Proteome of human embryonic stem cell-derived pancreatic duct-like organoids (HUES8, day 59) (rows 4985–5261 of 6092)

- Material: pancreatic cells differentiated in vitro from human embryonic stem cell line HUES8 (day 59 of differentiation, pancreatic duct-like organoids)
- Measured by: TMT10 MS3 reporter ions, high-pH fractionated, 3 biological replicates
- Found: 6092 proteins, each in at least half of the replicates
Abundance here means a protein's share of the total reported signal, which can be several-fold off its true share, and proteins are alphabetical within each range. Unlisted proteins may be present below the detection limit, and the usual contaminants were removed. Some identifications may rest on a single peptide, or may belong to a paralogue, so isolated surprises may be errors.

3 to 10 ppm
Symbol	Accession	Description
ACBD6	Q9BR61	Acyl-CoA-binding domain-containing protein 6
AMT	P48728	Aminomethyltransferase, mitochondrial
ANKRD54	Q6NXT1	Ankyrin repeat domain-containing protein 54
ANXA13	P27216	Annexin A13
AP4S1	Q9Y587	AP-4 complex subunit sigma-1
ARHGAP29	Q52LW3	Rho GTPase-activating protein 29
ATAD2	Q6PL18	ATPase family AAA domain-containing protein 2
BCS1L	Q9Y276	Mitochondrial chaperone BCS1
CHPF2	Q9P2E5	Chondroitin sulfate glucuronyltransferase
CRYM	Q14894	Ketimine reductase mu-crystallin
D2HGDH	Q8N465	D-2-hydroxyglutarate dehydrogenase, mitochondrial
DGCR8	Q8WYQ5	Microprocessor complex subunit DGCR8
DPH2	Q9BQC3	2-(3-amino-3-carboxypropyl)histidine synthase subunit 2
DSN1	Q9H410	Kinetochore-associated protein DSN1 homolog
EP400	Q96L91	E1A-binding protein p400
FBXO7	Q9Y3I1	F-box only protein 7
GGT1	P19440	Glutathione hydrolase 1 proenzyme
GRPEL2	Q8TAA5	GrpE protein homolog 2, mitochondrial
HDAC8	Q9BY41	Histone deacetylase 8
HPS6	Q86YV9	BLOC-2 complex member HPS6
KSR1	Q8IVT5	Kinase suppressor of Ras 1
LAGE3	Q14657	EKC/KEOPS complex subunit LAGE3
NAA30	Q147X3	N-alpha-acetyltransferase 30
NDC1	Q9BTX1	Nucleoporin NDC1
NDUFAB1	O14561	Acyl carrier protein, mitochondrial
NOA1	Q8NC60	Nitric oxide-associated protein 1
OPLAH	O14841	5-oxoprolinase
ORMDL2	Q53FV1	ORM1-like protein 2
PARG	Q86W56	Poly(ADP-ribose) glycohydrolase
PDRG1	Q9NUG6	p53 and DNA damage-regulated protein 1
POC1B-GALNT4	POC1B-GALNT4	
PRPF18	Q99633	Pre-mRNA-splicing factor 18
PVR	P15151	Poliovirus receptor
RAB32	Q13637	Ras-related protein Rab-32
RASSF4	Q9H2L5	Ras association domain-containing protein 4
RGL2	O15211	Ral guanine nucleotide dissociation stimulator-like 2
SH3BP5L	Q7L8J4	SH3 domain-binding protein 5-like
SLC4A7	Q9Y6M7	Sodium bicarbonate cotransporter 3
SMEK2	SMEK2	
STXBP1	P61764	Syntaxin-binding protein 1
TAOK2	Q9UL54	Serine/threonine-protein kinase TAO2
TBC1D8B	Q0IIM8	TBC1 domain family member 8B
TFB1M	Q8WVM0	Dimethyladenosine transferase 1, mitochondrial
TM7SF2	O76062	Delta(14)-sterol reductase TM7SF2
TRIM8	Q9BZR9	E3 ubiquitin-protein ligase TRIM8
UBAC1	Q9BSL1	Ubiquitin-associated domain-containing protein 1
UBAP1	Q9NZ09	Ubiquitin-associated protein 1
UNC13B	O14795	Protein unc-13 homolog B
WASF3	Q9UPY6	Actin-binding protein WASF3
WDR19	Q8NEZ3	WD repeat-containing protein 19
WFDC2	Q14508	WAP four-disulfide core domain protein 2
ZCCHC6	ZCCHC6	
ZNF444	Q8N0Y2	Zinc finger protein 444
ZNF629	Q9UEG4	Zinc finger protein 629

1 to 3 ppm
Symbol	Protein id	Protein name
AFAP1	Q8N556	Actin filament-associated protein 1
AGPAT6	AGPAT6	
AGTPBP1	Q9UPW5	Cytosolic carboxypeptidase 1
AGTRAP	Q6RW13	Type-1 angiotensin II receptor-associated protein
AHCYL2	Q96HN2	Adenosylhomocysteinase 3
AHDC1	Q5TGY3	Transcription factor Gibbin
AK6	Q9Y3D8	Adenylate kinase isoenzyme 6
ANAPC10	Q9UM13	Anaphase-promoting complex subunit 10
AP1S2	P56377	AP-1 complex subunit sigma-2
AP5Z1	O43299	AP-5 complex subunit zeta-1
ARL15	Q9NXU5	ADP-ribosylation factor-like protein 15
ARR3	P36575	Arrestin-C
ASCC2	Q9H1I8	Activating signal cointegrator 1 complex subunit 2
ATP6V0D2	Q8N8Y2	V-type proton ATPase subunit d 2
AURKAIP1	Q9NWT8	Small ribosomal subunit protein mS38
BET1	O15155	BET1 homolog
BIN3	Q9NQY0	Bridging integrator 3
C14orf1	C14orf1	
C15orf57	C15orf57	
C1GALT1C1	Q96EU7	C1GALT1-specific chaperone 1
C1orf174	Q8IYL3	UPF0688 protein C1orf174
C5orf24	Q7Z6I8	UPF0461 protein C5orf24
C9orf89	C9orf89	
CALML4	Q96GE6	Calmodulin-like protein 4
CAMSAP1	Q5T5Y3	Calmodulin-regulated spectrin-associated protein 1
CANT1	Q8WVQ1	Soluble calcium-activated nucleotidase 1
CASP2	P42575	Caspase-2
CCDC127	Q96BQ5	Coiled-coil domain-containing protein 127
CCDC85C	A6NKD9	Coiled-coil domain-containing protein 85C
CCNY	Q8ND76	Cyclin-Y
CDA	P32320	Cytidine deaminase
CER1	O95813	Cerberus
CETN3	O15182	Centrin-3
CHAF1B	Q13112	Chromatin assembly factor 1 subunit B
CHDH	Q8NE62	Choline dehydrogenase, mitochondrial
CHKA	P35790	Choline kinase alpha
CHN1	P15882	N-chimaerin
CHUK	O15111	Inhibitor of nuclear factor kappa-B kinase subunit alpha
CLCN5	P51795	H(+)/Cl(-) exchange transporter 5
CLIC5	Q9NZA1	Chloride intracellular channel protein 5
CLK1	P49759	Dual specificity protein kinase CLK1
CMC4	P56277	Cx9C motif-containing protein 4
COMMD3	Q9UBI1	COMM domain-containing protein 3
CPE	P16870	Carboxypeptidase E
CSNK1E	P49674	Casein kinase I isoform epsilon
CXXC1	Q9P0U4	CXXC-type zinc finger protein 1
CYBA	P13498	Cytochrome b-245 light chain
CYFIP2	Q96F07	Cytoplasmic FMR1-interacting protein 2
DDHD2	O94830	Triacylglycerol hydrolase DDHD2
DDR1	Q08345	Epithelial discoidin domain-containing receptor 1
DDX31	Q9H8H2	ATP-dependent DNA helicase DDX31
DDX51	Q8N8A6	ATP-dependent RNA helicase DDX51
DESI1	Q6ICB0	Desumoylating isopeptidase 1
DHX33	Q9H6R0	ATP-dependent RNA helicase DHX33
DHX37	Q8IY37	Probable ATP-dependent RNA helicase DHX37
DIEXF	DIEXF	
DLGAP5	Q15398	Disks large-associated protein 5
DNMBP	Q6XZF7	Dynamin-binding protein
E2F4	Q16254	Transcription factor E2F4
ECT2	Q9H8V3	Protein ECT2
EEPD1	Q7L9B9	Endonuclease/exonuclease/phosphatase family domain-containing protein 1
EHBP1	Q8NDI1	EH domain-binding protein 1
ELP4	Q96EB1	Elongator complex protein 4
EML3	Q32P44	Echinoderm microtubule-associated protein-like 3
ENOSF1	Q7L5Y1	Mitochondrial enolase superfamily member 1
EOGT	Q5NDL2	EGF domain-specific O-linked N-acetylglucosamine transferase
EPHB2	P29323	Ephrin type-B receptor 2
ERI1	Q8IV48	3'-5' exoribonuclease 1
EVPL	Q92817	Envoplakin
FAM20B	O75063	Glycosaminoglycan xylosylkinase
FAM76B	Q5HYJ3	Protein FAM76B
FANCD2	Q9BXW9	Fanconi anemia group D2 protein
FBXW8	Q8N3Y1	F-box/WD repeat-containing protein 8
FGFR3	P22607	Fibroblast growth factor receptor 3
FRA10AC1	Q70Z53	Protein FRA10AC1
FREM2	Q5SZK8	FRAS1-related extracellular matrix protein 2
FTSJ1	Q9UET6	tRNA (cytidine(32)/guanosine(34)-2'-O)-methyltransferase
GCAT	O75600	2-amino-3-ketobutyrate coenzyme A ligase, mitochondrial
GEMIN7	Q9H840	Gem-associated protein 7
GOLGA7	Q7Z5G4	Golgin subfamily A member 7
GPX7	Q96SL4	Glutathione peroxidase 7
GSTM4	Q03013	Glutathione S-transferase Mu 4
GUF1	Q8N442	Translation factor GUF1, mitochondrial
GUSB	P08236	Beta-glucuronidase
HAUS1	Q96CS2	HAUS augmin-like complex subunit 1
HAUS6	Q7Z4H7	HAUS augmin-like complex subunit 6
HDAC4	P56524	Histone deacetylase 4
HPS5	Q9UPZ3	BLOC-2 complex member HPS5
INA	Q16352	Alpha-internexin
ITFG3	ITFG3	
KCTD21	Q4G0X4	BTB/POZ domain-containing protein KCTD21
KDM6A	O15550	Lysine-specific demethylase 6A
KIAA0930	Q6ICG6	Uncharacterized protein KIAA0930
KIAA1143	Q96AT1	Uncharacterized protein KIAA1143
LARP6	Q9BRS8	La-related protein 6
LBH	Q53QV2	Protein LBH
LIG4	P49917	DNA ligase 4
LIMD2	Q9BT23	LIM domain-containing protein 2
LRIF1	Q5T3J3	Ligand-dependent nuclear receptor-interacting factor 1
LXN	Q9BS40	Latexin
MAPKAP1	Q9BPZ7	Target of rapamycin complex 2 subunit MAPKAP1
MAPKAPK3	Q16644	MAP kinase-activated protein kinase 3
MAPKAPK5	Q8IW41	MAP kinase-activated protein kinase 5
MEN1	O00255	Menin
METTL15	A6NJ78	12S rRNA N(4)-cytidine methyltransferase METTL15
MFSD10	Q14728	Major facilitator superfamily domain-containing protein 10
MGST2	Q99735	Microsomal glutathione S-transferase 2
MICAL3	Q7RTP6	[F-actin]-monooxygenase MICAL3
MIF4GD	A9UHW6	MIF4G domain-containing protein
MPZL1	O95297	Myelin protein zero-like protein 1
MRFAP1	Q9Y605	MORF4 family-associated protein 1
MRGBP	Q9NV56	MRG/MORF4L-binding protein
MYO5A	Q9Y4I1	Unconventional myosin-Va
MZT1	Q08AG7	Mitotic-spindle organizing protein 1
N4BP1	O75113	NEDD4-binding protein 1
NAA20	P61599	N-alpha-acetyltransferase 20
NARFL	NARFL	
NCAPH2	Q6IBW4	Condensin-2 complex subunit H2
NDUFAF1	Q9Y375	Complex I intermediate-associated protein 30, mitochondrial
NF2	P35240	Merlin
NFKBIE	O00221	NF-kappa-B inhibitor epsilon
NGDN	Q8NEJ9	Neuroguidin
NKTR	P30414	NK-tumor recognition protein
NOTCH2	Q04721	Neurogenic locus notch homolog protein 2
NOVA1	P51513	RNA-binding protein Nova-1
NRDE2	Q9H7Z3	Nuclear exosome regulator NRDE2
NUF2	Q9BZD4	Kinetochore protein Nuf2
OGFOD1	Q8N543	Prolyl 3-hydroxylase OGFOD1
OLFM1	Q99784	Noelin
OSBPL10	Q9BXB5	Oxysterol-binding protein-related protein 10
OSBPL1A	Q9BXW6	Oxysterol-binding protein-related protein 1
OXA1L	Q15070	Mitochondrial inner membrane protein OXA1L
OXSM	Q9NWU1	3-oxoacyl-[acyl-carrier-protein] synthase, mitochondrial
PAG1	Q9NWQ8	Phosphoprotein associated with glycosphingolipid-enriched microdomains 1
PCBP4	P57723	Poly(rC)-binding protein 4
PCF11	O94913	Pre-mRNA cleavage complex 2 protein Pcf11
PECR	Q9BY49	Peroxisomal trans-2-enoyl-CoA reductase
PIAS4	Q8N2W9	E3 SUMO-protein ligase PIAS4
PICK1	Q9NRD5	PRKCA-binding protein
PIKFYVE	Q9Y2I7	1-phosphatidylinositol 3-phosphate 5-kinase
PISD	Q9UG56	Phosphatidylserine decarboxylase proenzyme, mitochondrial
PKN1	Q16512	Serine/threonine-protein kinase N1
PKNOX1	P55347	Homeobox protein PKNOX1
PKP1	Q13835	Plakophilin-1
PLBD1	Q6P4A8	Phospholipase B-like 1
PLCG2	P16885	1-phosphatidylinositol 4,5-bisphosphate phosphodiesterase gamma-2
PMS1	P54277	PMS1 protein homolog 1
PNKD	Q8N490	Probable thioesterase PNKD
POLE	Q07864	DNA polymerase epsilon catalytic subunit A
PPIP5K1	Q6PFW1	Inositol hexakisphosphate and diphosphoinositol-pentakisphosphate kinase 1
PPP1R13B	Q96KQ4	Apoptosis-stimulating of p53 protein 1
PROCR	Q9UNN8	Endothelial protein C receptor
PRR15L	Q9BU68	Proline-rich protein 15-like protein
R3HCC1L	Q7Z5L2	Coiled-coil domain-containing protein R3HCC1L
RAB33B	Q9H082	Ras-related protein Rab-33B
RAI1	Q7Z5J4	Retinoic acid-induced protein 1
RAPGEF2	Q9Y4G8	Rap guanine nucleotide exchange factor 2
RBSN	Q9H1K0	Rabenosyn-5
RHBDD2	Q6NTF9	Rhomboid domain-containing protein 2
RHOT1	Q8IXI2	Mitochondrial Rho GTPase 1
RNF25	Q96BH1	E3 ubiquitin-protein ligase RNF25
SCYL3	Q8IZE3	Protein-associating with the carboxyl-terminal domain of ezrin
SGSM3	Q96HU1	Small G protein signaling modulator 3
SHARPIN	Q9H0F6	Sharpin
SIRT6	Q8N6T7	NAD-dependent protein deacylase sirtuin-6
SLC44A1	Q8WWI5	Choline transporter-like protein 1
SMC6	Q96SB8	Structural maintenance of chromosomes protein 6
SMG7	Q92540	Nonsense-mediated mRNA decay factor SMG7
SMIM12	Q96EX1	Small integral membrane protein 12
SMYD3	Q9H7B4	Histone-lysine N-methyltransferase SMYD3
SNX17	Q15036	Sorting nexin-17
SNX24	Q9Y343	Sorting nexin-24
SNX7	Q9UNH6	Sorting nexin-7
SP100	P23497	Nuclear autoantigen Sp-100
SP4	Q02446	Transcription factor Sp4
SPNS1	Q9H2V7	Protein spinster homolog 1
SSBP2	P81877	Single-stranded DNA-binding protein 2
STAP2	Q9UGK3	Signal-transducing adaptor protein 2
STK11IP	Q8N1F8	Serine/threonine-protein kinase 11-interacting protein
STX10	O60499	Syntaxin-10
SYF2	O95926	Pre-mRNA-splicing factor SYF2
TAF12	Q16514	Transcription initiation factor TFIID subunit 12
TAOK3	Q9H2K8	Serine/threonine-protein kinase TAO3
TBC1D10A	Q9BXI6	TBC1 domain family member 10A
TBC1D2	Q9BYX2	TBC1 domain family member 2A
TCEA2	Q15560	Transcription elongation factor A protein 2
TDRKH	Q9Y2W6	Tudor and KH domain-containing protein
TGFBRAP1	Q8WUH2	Transforming growth factor-beta receptor-associated protein 1
THG1L	Q9NWX6	Probable tRNA(His) guanylyltransferase
TIMM17B	O60830	Mitochondrial import inner membrane translocase subunit Tim17-B
TMUB1	Q9BVT8	Transmembrane and ubiquitin-like domain-containing protein 1
TMX4	Q9H1E5	Thioredoxin-related transmembrane protein 4
TOR2A	TOR2A	
TRAPPC13	A5PLN9	Trafficking protein particle complex subunit 13
TRIM3	O75382	Tripartite motif-containing protein 3
TRIM32	Q13049	E3 ubiquitin-protein ligase TRIM32
TRMT10A	Q8TBZ6	tRNA methyltransferase 10 homolog A
TRMT61B	Q9BVS5	tRNA (adenine(58)-N(1))-methyltransferase, mitochondrial
TRMU	O75648	Mitochondrial tRNA-specific 2-thiouridylase 1
TTC33	Q6PID6	Tetratricopeptide repeat protein 33
TTC39C	Q8N584	Tetratricopeptide repeat protein 39C
UBE2J1	Q9Y385	Ubiquitin-conjugating enzyme E2 J1
UBE2T	Q9NPD8	Ubiquitin-conjugating enzyme E2 T
UIMC1	Q96RL1	BRCA1-A complex subunit RAP80
UNG	P13051	Uracil-DNA glycosylase
USP16	Q9Y5T5	Ubiquitin carboxyl-terminal hydrolase 16
USP34	Q70CQ2	Ubiquitin carboxyl-terminal hydrolase 34
UTP3	Q9NQZ2	Something about silencing protein 10
UXT	Q9UBK9	Protein UXT
WDR45	Q9Y484	WD repeat domain phosphoinositide-interacting protein 4
WFS1	O76024	Wolframin
WHSC1L1	WHSC1L1	
ZCCHC17	Q9NP64	Zinc finger CCHC domain-containing protein 17
ZDHHC20	Q5W0Z9	Palmitoyltransferase ZDHHC20
ZFAND1	Q8TCF1	AN1-type zinc finger protein 1
ZFP36L1	Q07352	mRNA decay activator protein ZFP36L1
ZFYVE19	Q96K21	Abscission/NoCut checkpoint regulator
ZNF217	O75362	Zinc finger protein 217
ZNF532	Q9HCE3	Zinc finger protein 532
ZNF579	Q8NAF0	Zinc finger protein 579
ZNF608	Q9ULD9	Zinc finger protein 608
ZNF706	Q9Y5V0	Zinc finger protein 706
ZNHIT2	Q9UHR6	Zinc finger HIT domain-containing protein 2